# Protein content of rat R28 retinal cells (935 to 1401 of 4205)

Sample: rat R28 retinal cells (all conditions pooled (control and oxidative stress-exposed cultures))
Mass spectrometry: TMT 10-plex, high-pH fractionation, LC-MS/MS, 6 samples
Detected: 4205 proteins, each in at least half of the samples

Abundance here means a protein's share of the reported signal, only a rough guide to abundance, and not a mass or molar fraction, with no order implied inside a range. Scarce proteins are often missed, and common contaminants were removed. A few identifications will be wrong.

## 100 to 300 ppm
Aladin WD repeat nucleoporin (Aaas); ATP-binding cassette sub-family D member 3 (Abcd3); 3-ketoacyl-CoA thiolase A, peroxisomal (Acaa1b); Acetyl-Coenzyme A dehydrogenase, short chain, isoform CRA_a (Acads); Cytosolic acyl coenzyme A thioester hydrolase (Acot7); Acid phosphatase 6, lysophosphatidic (Acp6); Fatty acid CoA ligase Acsl3 (Acsl3); Long-chain-fatty-acid--CoA ligase 4 (Acsl4); Alpha-centractin (Actr1a); Disintegrin and metalloproteinase domain-containing protein 17 (Adam17); Adenylosuccinate synthetase isozyme 2 (Adss); AFG3 (ATPase family gene 3)-like 1 (Afg3l1); Acylglycerol kinase, mitochondrial (Agk); AT hook-containing transcription factor 1 (Ahctf1); Aflatoxin B1 aldehyde reductase member 2 (Akr7a2); Succinate-semialdehyde dehydrogenase, mitochondrial (Aldh5a1); dolichyl-phosphate beta-glucosyltransferase (Alg5); Mannosyltransferase (Alg9).
Ankyrin repeat domain 17 (Ankrd17); PH domain-containing protein (Anlnl1); AP-1 complex subunit mu-1 (Ap1m1); AP complex subunit sigma (Ap2s1); AP-3 complex subunit beta (Ap3b1); Adaptor-related protein complex 3 subunit delta 1 (Ap3d1); DNA-(apurinic or apyrimidinic site) endonuclease (Apex1); Adenine phosphoribosyltransferase (Aprt); PAK-interacting exchange factor (Arhgef7); PRA1 family protein (Arl6ip5); Actin-related protein 2/3 complex subunit 3 (Arpc3); Actin-related protein 2/3 complex subunit 4 (Arpc4); Arylsulfatase A (Arsa); Arylsulfatase E (Arse); ceramidase (Asah1); ATPase family, AAA domain containing 2 (Predicted) (Atad2); Atlastin GTPase 2 (Atl2); Vacuolar proton pump subunit B (Atp6v1b2).
V-type proton ATPase subunit C (Atp6v1c1); V-type proton ATPase subunit E 1 (Atp6v1e1); Ataxin 2-like (Atxn2l); Branched-chain-amino-acid aminotransferase (Bcat2); Bromodomain PHD finger transcription factor (Bptf); Biotinidase (Btd); Complement component 1 Q subcomponent-binding protein, mitochondrial (C1qbp); Cell adhesion molecule 1 (Cadm1); Guided entry of tail-anchored proteins factor CAMLG (Camlg); Soluble calcium-activated nucleotidase 1 (Cant1); Adenylyl cyclase-associated protein (Cap1); Catalase (Cat); CD59 glycoprotein (Cd59); Hsp90 co-chaperone Cdc37 (Cdc37); Cadherin-2 (Cdh2); Cyclin-dependent kinase 11B (Cdk11b); CUGBP Elav-like family member 1 (Celf1); Cilia- and flagella-associated protein 20 (Cfap20).
Cingulin-like 1 (Cgnl1); DNA helicase (Chd2); Citron Rho-interacting kinase (Cit); Chloride channel CLIC-like protein 1 (Clcc1); Chloride intracellular channel protein (Clic4); Enthoprotin (Clint1); CLPTM1 regulator of GABA type A receptor forward-trafficking (Clptm1); Clathrin light chain (Clta); Protein CMSS1 (Cmss1); Calponin (Cnn3); 2,3-cyclic-nucleotide 3-phosphodiesterase (Cnp); Collagen alpha-1(I) chain (Col1a1); Collagen alpha-1(V) chain (Col5a1); Coatomer subunit gamma (Copg2); Coronin (Coro1c); Ceruloplasmin (Cp); coproporphyrinogen oxidase (Cpox); Cpsf1 protein (Cpsf1).
Protein disulfide isomerase Creld1 (Creld1); Cleavage stimulation factor subunit 3 (Cstf3); Carboxypeptidase (Ctsa); Src substrate cortactin (Cttn); CWC25 spliceosome-associated protein homolog (Cwc25); RNA helicase (Ddx18); RNA helicase (Ddx19a); RNA helicase (Ddx50); RNA helicase (Ddx52); RNA helicase (Ddx6); Dihydroorotate dehydrogenase (quinone), mitochondrial (Dhodh); RNA helicase (Dhx38); RNA helicase (Dhx8); Protein diaphanous homolog 1 (Diaph1); Death inducer-obliterator 1 (Dido1); Acetyltransferase component of pyruvate dehydrogenase complex (Dlat-ps1); Disks large homolog 1 (Dlg1); DnaJ homolog subfamily A member 1 (Dnaja1).
DnaJ heat shock protein family (Hsp40) member A3 (Dnaja3); DnaJ heat shock protein family (Hsp40) member C7 (Dnajc7); DnaJ homolog subfamily C member 8 (Dnajc8); dynamin GTPase (Dnm2); Deoxynucleotidyltransferase, terminal,-interacting protein 2 (Dnttip2); Dedicator of cytokinesis 7 (Dock7); Endothelin-converting enzyme 1 (Ece1); Delta(3,5)-Delta(2,4)-dienoyl-CoA isomerase, mitochondrial (Ech1); Enoyl-CoA delta isomerase 1, mitochondrial (Eci1); Enoyl-Coenzyme A delta isomerase 3 (Eci3); Elongation factor 1-beta (Eef1b2); Eukaryotic translation initiation factor 4C (Eif1ax); Eukaryotic translation initiation factor 2A (Eif2a); Eukaryotic translation initiation factor 3 subunit D (Eif3d); Eukaryotic translation initiation factor 4, gamma 2 (Eif4g2); ER membrane protein complex subunit 4 (Emc4); 1-cysPrx_C domain-containing protein (ENSRNOG00000062500); ADP/ATP translocase (ENSRNOG00000063076).
DEP domain-containing protein (ENSRNOG00000063112); ENSRNOG00000066755; Aminopeptidase (Erap1); Erbb2-interacting protein (Erbb2ip); Endoplasmic reticulum metallopeptidase 1 (Ermp1); ERO1-like protein alpha (Ero1a); S-formylglutathione hydrolase (Esd); Extended synaptotagmin-1 (Esyt1); Protein FAM3C (Fam3c); Phenylalanine--tRNA ligase beta subunit (Farsb); Fermitin family homolog 2 (Drosophila) (Fermt2); Pre-mRNA 3-end-processing factor FIP1 (Fip1l1); Fibronectin (Fn1); Fibronectin type III domain-containing 3B (Fndc3b); Far upstream element-binding protein 1 (Fubp1); Fxr2 protein (Fxr2); G3BP stress granule assembly factor 2 (G3bp2); N-acetylgalactosamine-6-sulfatase (Galns).
H/ACA ribonucleoprotein complex subunit (Gar1); GTPase-activating Rap/RanGAP domain-like 3 (Garnl3); Golgi brefeldin A-resistant guanine nucleotide exchange factor 1 (Gbf1); Rab GDP dissociation inhibitor (Gdi2); Glutathione hydrolase (Ggt7); Beta-galactosidase (Glb1); Glutaredoxin-3 (Glrx3); Cytokine-like nuclear factor N-PAC (Glyr1); GMP synthase (glutamine-hydrolyzing) (Gmps); Neuroendocrine secretory protein 55 (Gnas); Nucleolar GTP-binding protein 2 (Gnl2); Golgi integral membrane protein 4 (Golim4); G patch domain and KOW motifs (Gpkow); Granulin, isoform CRA_c (Grn); Glutathione S-transferase (Gstm2); Transcription initiation factor IIE subunit beta (Gtf2e2); General transcription factor IIF subunit 2 (Gtf2f2); Nucleolar GTP-binding protein 1 (Gtpbp4).
Histone H2A (H2afz); Very-long-chain (3R)-3-hydroxyacyl-CoA dehydratase (Hacd2); 2-hydroxyacyl-CoA lyase 1 (Hacl1); Histidine--tRNA ligase, cytoplasmic (Hars); Holocytochrome c-type synthase (Hccs); Beta-hexosaminidase (Hexb); 3-hydroxyisobutyryl-CoA hydrolase (Hibch); Histone H2B (Hist3h2bb); Hydroxymethylglutaryl-CoA lyase, mitochondrial (Hmgcl); Hyaluronan receptor RHAMM (Hmmr); Heterogeneous nuclear ribonucleoprotein H3 (Hnrnph3); Hydroxysteroid dehydrogenase-like protein 2 (Hsdl2); Heparan sulfate proteoglycan 2 (Hspg2); isoleucine--tRNA ligase (Iars); isocitrate dehydrogenase (NADP(+)) (Idh1); Isocitrate dehydrogenase (Idh3g); Insulin-like growth factor 2 mRNA-binding protein 1 (Igf2bp1); Insulin-like growth factor 2 mRNA-binding protein 3 (Igf2bp3).
Interleukin enhancer-binding factor 2 (Ilf2); Inner centromere protein (Incenp); Integrator complex subunit 10 (Ints10); Integrator complex subunit 12 (Ints12); Integrator complex subunit 3 (Ints3); Importin 5 (Ipo5); Junction plakoglobin (Jup); 3-dehydrosphinganine reductase (Kdsr); Kelch-like ECH-associated protein 1 (Keap1); Kinesin-like protein (Kif20a); Kinesin-like protein (Kif2a); Kinesin-like protein (Kifc1); Lysine-rich nucleolar protein 1 (Knop1); Importin subunit alpha (Kpna2); Lactamase, beta (Lactb); Lysosome-associated membrane glycoprotein 2 (Lamp2); La ribonucleoprotein 1, translational regulator (Larp1); LIM and SH3 domain protein 1 (Lasp1).
Low-density lipoprotein receptor (Ldlr); LEM domain containing 2 (Lemd2); LMBR1 domain-containing 2 (Lmbrd2); Endoplasmic reticulum junction formation protein lunapark (Lnp); Leucyl-cystinyl aminopeptidase (Lnpep); Dyslexia susceptibility 2-like (LOC100294508); 40S ribosomal protein S12 (LOC100359593); 40S ribosomal protein S24 (LOC100363469); Eukaryotic translation initiation factor 3 subunit E (LOC100365062); 60S ribosomal protein L31 (LOC100910017); Bleomycin hydrolase (LOC100911400); Up-regulated during skeletal muscle growth protein 5 pseudogene (LOC103693330); Calcineurin B homologous protein 1-like (LOC120102456); Peptidyl-prolyl cis-trans isomerase (LOC364561); Cytochrome b-c1 complex subunit 7 (LOC685596); ABC-type glutathione-S-conjugate transporter (LOC688708); NADH dehydrogenase [ubiquinone] 1 beta subcomplex subunit 4 (LOC688963); Leucine-rich repeat-containing 40 (Lrrc40).
Leucine-rich repeat-containing 47 (Lrrc47); Large subunit GTPase 1 homolog (Lsg1); LUC7-like (Luc7l); Core histone macro-H2A (Macroh2a1); Mago homolog B, exon junction complex subunit (Magohb); Mesencephalic astrocyte-derived neurotrophic factor (Manf); Microtubule-associated protein 6 (Map6); Microtubule-associated protein RP/EB family member 1 (Mapre1); MARCKS-related protein (Marcksl1); S-adenosylmethionine synthase (Mat2a); Cell surface glycoprotein MUC18 (Mcam); Mediator of DNA damage checkpoint protein 1 (Mdc1); Midasin (Mdn1); Methyl-CpG-binding protein 2 (Mecp2); Mediator of RNA polymerase II transcription subunit 6 (Med6); Methionine aminopeptidase (Metap1); Major facilitator superfamily domain-containing 1 (Mfsd1); Afadin (Mllt4).
Mortality factor 4-like protein 1 (Morf4l1); Membrane palmitoylated protein 6 (Mpp6); Myosin phosphatase Rho-interacting protein (Mprip); Double-strand break repair protein (Mre11a); Mitochondrial ribosomal protein L11 (mrpl11); Mitochondrial ribosomal protein L47 (Mrpl47); 39S ribosomal protein L9, mitochondrial (mrpl9); Mitochondrial ribosomal protein S22 (Mrps22); Mitochondrial ribosomal protein S23 (Mrps23); 28S ribosomal protein S26, mitochondrial (Mrps26); Mitochondrial ribosomal protein S28 (Mrps28); Mitochondrial ribosomal protein S5 (Mrps5); Mitochondrial ribosomal protein S6 (Mrps6); 28S ribosomal protein S7, mitochondrial (Mrps7); Ribosome assembly factor mrt4 (Mrto4); DNA mismatch repair protein (Msh6); Metaxin 1 (Mtx1); Major vault protein (Mvp).
Nicotinamide phosphoribosyltransferase (Nampt); Nucleosome assembly protein 1-like 1 (Nap1l1); Alpha-soluble NSF attachment protein (Napa); Non-SMC condensin I complex, subunit G (Ncapg); Neutral cholesterol ester hydrolase 1 (Nceh1); NCK-associated protein 1, isoform CRA_b (Nckap1); Nicalin (Ncln); Nuclear receptor coactivator 5 (Ncoa5); NADH dehydrogenase [ubiquinone] 1 alpha subcomplex subunit 10, mitochondrial (Ndufa10); NADH dehydrogenase [ubiquinone] 1 alpha subcomplex subunit 12 (Ndufa12); Ndufa4, mitochondrial complex-associated (Ndufa4); NADH dehydrogenase [ubiquinone] 1 alpha subcomplex subunit 8 (Ndufa8); NADH dehydrogenase [ubiquinone] 1 alpha subcomplex subunit 9, mitochondrial (Ndufa9); NADH dehydrogenase [ubiquinone] 1 subunit C2 (Ndufc2); NADH dehydrogenase [ubiquinone] iron-sulfur protein 4, mitochondrial (Ndufs4); NADH dehydrogenase [ubiquinone] flavoprotein 3, mitochondrial (Ndufv3-ps1); Nebulin (Neb); E3 ubiquitin-protein ligase (Nedd4).
Nuclear factor 1 (Nfic); Nuclear factor kappa B subunit 2 (Nfkb2); Nipsnap homolog 1 (Nipsnap1); Nucleolar protein 10 (Nop10); Nuclear pore complex protein Nup50 (Npap60); Nuclear protein localization protein 4 homolog (Nploc4); Nucleolin (NRP); Vesicle-fusing ATPase (Nsf); tRNA (cytosine(34)-C(5))-methyltransferase (Nsun2); NudC domain-containing 3 (Nudcd3); Nucleoporin 133 (Nup133); Nucleoporin 160 (Nup160); Nucleoporin 214 (Nup214); oxoglutarate dehydrogenase (succinyl-transferring) (Ogdhl); UDP-N-acetylglucosamine--peptide N-acetylglucosaminyltransferase 110 kDa subunit (Ogt); Obg-like ATPase 1 (Ola1); Oxysterol-binding protein (Osbp); Oxysterol-binding protein (Osbpl8).
procollagen-proline 3-dioxygenase (P3h2); Polyadenylate-binding protein (Pabpc4); Protein kinase C and casein kinase substrate in neurons 2 protein (Pacsin2); non-specific serine/threonine protein kinase (Pak2); Presequence translocase-associated motor 16 (Pam16); protein deglycase (Park7); Poly(A)-specific ribonuclease PARN (Parn); Poly [ADP-ribose] polymerase (Parp14); Pre-B-cell leukemia transcription factor-interacting protein 1 (Pbxip1); Propionyl coenzyme A carboxylase, beta polypeptide (Pccb); Pericentriolar material 1 (Pcm1); 28 kDa heat- and acid-stable phosphoprotein (Pdap1); Protein-serine/threonine kinase (Pdk3); PDZ and LIM domain protein 5 (Pdlim5); Pescadillo homolog (Pes1); Profilin (Pfn1); 6-phosphogluconate dehydrogenase, decarboxylating (Pgd); Phosphoglucomutase-1 (Pgm1).
procollagen-lysine 5-dioxygenase (Plod1); Pleiotropic regulator 1 (Plrg1); Plastin-3 (Pls3); Mitochondrial-processing peptidase subunit alpha (Pmpca); Mitochondrial-processing peptidase subunit beta (Pmpcb); PMS1 homolog 1, mismatch repair system component (Pms1); DNA-directed RNA polymerase subunit (Polr1a); POP1 homolog, ribonuclease P/MRP subunit (Pop1); inorganic diphosphatase (Ppa1); inorganic diphosphatase (Ppa2); Protein phosphatase 1G (Ppm1g); Serine/threonine-protein phosphatase (Ppp1ca); Protein phosphatase 1 regulatory subunit (Ppp1r12a); Peroxiredoxin-2 (Prdx2); Prolactin regulatory element-binding protein (Preb); cAMP-dependent protein kinase type II-alpha regulatory subunit (Prkar2a); DNA-dependent protein kinase catalytic subunit (Prkdc); Protein PRRC2A (Prrc2a).
Phosphoserine aminotransferase (Psat1); Proteasome subunit alpha type (Psma2); Proteasome subunit beta (Psmb1); Proteasome (Prosome, macropain) 26S subunit, non-ATPase, 14 (Psmd14); Proteasome 26S subunit, non-ATPase 7 (Psmd7); Proteasome (Prosome, macropain) activator subunit 1 (Psme1); Prostaglandin F2 receptor negative regulator (Ptgfrn); Tyrosine-protein phosphatase non-receptor type (Ptpn11); Tyrosine-protein phosphatase non-receptor type 9 (Ptpn9); Pumilio RNA-binding family member 2 (Pum2); Transcriptional activator protein Pur-beta (Purb); Pyrroline-5-carboxylate reductase (Pycr2); Sulfhydryl oxidase (Qsox2); Ras-related protein Rab-18 (Rab18); RAB5C, member RAS oncogene family (Rab5c); RAD21 cohesin complex component (Rad21); Ankycorbin (Rai14); RCG37481, isoform CRA_a (Rbm12).
Splicing factor 45 (Rbm17); Pre-mRNA-splicing factor RBM22 (Rbm22); RNA binding motif protein 28 (Predicted), isoform CRA_b (Rbm28); RNA-binding motif protein 6 (Rbm6); Reticulocalbin-3 (Rcn3); ATP-dependent DNA helicase (Recql); Protein RER1 (Rer1); Replication factor C (Activator 1) 4 (Predicted), isoform CRA_a (Rfc4); Similar to RIKEN cDNA 2510039O18 (RGD1305350); Similar to CG16812-PA (RGD1307554); Nucleolus and neural progenitor protein (RGD1311458); Shootin-1 (RGD1311558); 60S ribosomal protein L38 (RGD1561636); 60S ribosomal protein L27a (RGD1562402); 40S ribosomal protein S23 (RGD1563570); Similar to cysteine-rich protein 2 (RGD1563606); Similar to microfibrillar-associated protein 1 (RGD1564148); E3 ubiquitin-protein ligase RING2 (Rnf2).
E3 ubiquitin protein ligase (Rnf20); Ring finger protein 213 (Rnf213); E3 ubiquitin protein ligase (Rnf40); RNA-binding protein with serine-rich domain 1 (Rnps1); Replication protein A subunit (Rpa1); Ribosomal protein L10-like (Rpl10l); 60S ribosomal protein L13a (Rpl13a); 60S ribosomal protein L23 (Rpl23); Regulation of nuclear pre-mRNA domain-containing 2 (Rprd2); 40S ribosomal protein S14 (Rps14); 40S ribosomal protein S27 (Rps27l); Ribosomal protein S6 kinase (Rps6ka3); Ribonucleoside-diphosphate reductase (Rrm1); Ribosomal RNA-processing 7 homolog A (Rrp7a); Ribosomal RNA-processing 9, U3 small nucleolar RNA-binding protein (Rrp9); Arginine/serine-rich coiled-coil protein 2 (Rsrc2); Reticulon (Rtn1); Reticulon (Rtn4).
Scaffold attachment factor B2 (Safb2); Histone deacetylase complex subunit SAP18 (Sap18); SAP domain-containing ribonucleoprotein (Sarnp); serine--tRNA ligase (Sars1); Secretory carrier-associated membrane protein (Scamp1); Scribble planar cell polarity protein (Scrib); Syntenin-1 (Sdcbp); Replication stress response regulator SDE2 (Sde2); Vesicle-trafficking protein SEC22b (Sec22b); Protein transport protein Sec31A (Sec31a); Protein transport protein Sec61 subunit alpha isoform 1 (Sec61a2); Protein transport protein Sec61 subunit beta (Sec61b); Septin (Septin11); Septin (Septin2); Splicing factor, suppressor of white-apricot homolog (Sfswap); Solute carrier family 25 member 17 (Slc25a17); Solute carrier family 25 member 23 (Slc25a23); Zinc transporter SLC39A7 (Slc39a7).
Choline transporter-like protein (Slc44a2); Sarcolemmal membrane-associated protein (Slmap); SWI/SNF-related, matrix-associated, actin-dependent regulator of chromatin, subfamily a, member 2 (Smarca2); SWI/SNF-related matrix-associated actin-dependent regulator of chromatin subfamily E member 1 (Smarce1); Protein phosphatase 4, regulatory subunit 3A (Smek1); Acid sphingomyelinase-like phosphodiesterase (Smpdl3b); Synaptosomal-associated protein (Snap23); Small nuclear ribonucleoprotein U5 subunit 40 (Snrnp40); U1 small nuclear ribonucleoprotein C (Snrpc-ps3); Small nuclear ribonucleoprotein-associated protein (Snrpn); Sorting nexin-1 (Snx1); Sorting nexin (Snx6); Signal peptidase complex subunit 3 (Spcs3); Serine palmitoyltransferase 2 (Sptlc2); S1 RNA-binding domain 1 (Srbd1); Splicing regulatory glutamine/lysine-rich protein 1 (Srek1); Signal recognition particle 54 kDa protein (Srp54a); Signal recognition particle subunit SRP68 (Srp68).
Serine/arginine-rich-splicing factor 6 (Srsf6); Translocon-associated protein subunit alpha (Ssr1); FACT complex subunit SSRP1 (Ssrp1); Stau1 protein (Stau1); Stromal interaction molecule 1 (Stim1); Striatin-3 (Strn3); Sulfatase-modifying factor 1 (Sumf1); Sad1 and UNC84 domain-containing 2 (Sun2); FACT complex subunit (Supt16h); Transcription elongation factor SPT5 (Supt5h); Surfeit 6 (Surf6); SUZ12 polycomb repressive complex 2 subunit (Suz12); Transgelin (Tagln); Transgelin (Tagln2); RCG21429, isoform CRA_b (Tbl2); Transcription elongation factor (Tcea1); Telomeric repeat-binding factor (Terf2); Testin (Tes).
Tuftelin-interacting protein 11 (Tfip11); THO complex subunit 1 (Thoc1); THO complex 3 (Thoc3); Tia1 cytotoxic granule-associated RNA-binding protein-like 1 (Tial1); Mitochondrial import inner membrane translocase subunit TIM23 (Timm23); Tight junction protein 2 (Tjp2); Calcium load-activated calcium channel (Tmco1); Transmembrane emp24 domain-containing protein 3 (Tmed3); Transmembrane emp24 domain-containing protein 5 (Tmed5); Transmembrane protein 109 (Tmem109); Transmembrane protein 214 (Tmem214); Cell cycle control protein (Tmem30a); Transmembrane protein 43 (Tmem43); Thioredoxin-related transmembrane protein 2 (Tmx2); Thioredoxin-related transmembrane protein 4 (Tmx4); Transportin 1 (Tnpo1); Tumor protein p53-binding protein 1 (Tp53bp1); Tropomyosin beta chain (Tpm2).
RCG62531, isoform CRA_c (Tpm3); Transformation/transcription domain-associated protein (Trrap); Thioredoxin (Txn1); thioredoxin-disulfide reductase (Txnrd2); SUMO-activating enzyme subunit 2 (Uba2); Ubiquitin-associated protein 2-like (Ubap2l); SUMO-conjugating enzyme UBC9 (Ube2i); Ubfd1 protein (Ubfd1); E3 ubiquitin-protein ligase UBR5 (Ubr5); Nucleolar transcription factor 1 (Ubtf); UBX domain-containing protein 4 (Ubxn4); E3 UFM1-protein ligase 1 (Ufl1); RING-type E3 ubiquitin transferase (Uhrf1); Ubiquitin carboxyl-terminal hydrolase (Usp14); UTP14, U3 small nucleolar ribonucleoprotein, homolog A (Yeast) (Utp14a); UTP20 small subunit processome component (Utp20); Vacuolar protein sorting 13 homolog A (Vps13a); Vacuolar protein sorting-associated protein 29 (Vps29).
VRK serine/threonine kinase 1 (Vrk1); von Willebrand factor A domain-containing 8 (Vwa8); Tryptophan--tRNA ligase, cytoplasmic (Wars); tryptophan--tRNA ligase (Wars2); Ribosome biogenesis protein WDR12 (Wdr12); Nuclear receptor-binding SET domain protein 3 (Whsc1l1); Xyloside xylosyltransferase 1 (Xxylt1); Tyrosine--tRNA ligase (Yars2); YTH domain-containing protein 1 (Ythdc1); YTH N(6)-methyladenosine RNA-binding protein 3 (Ythdf3); 14-3-3 protein gamma (Ywhag); 14-3-3 protein eta (Ywhah); 14-3-3 protein theta (Ywhaq); Zinc finger CCCH domain-containing protein 14 (Zc3h14); Zinc finger CCCH domain-containing protein 15 (Zc3h15); Zinc finger protein 512 (Zfp512); histidine--tRNA ligase (Zmat2).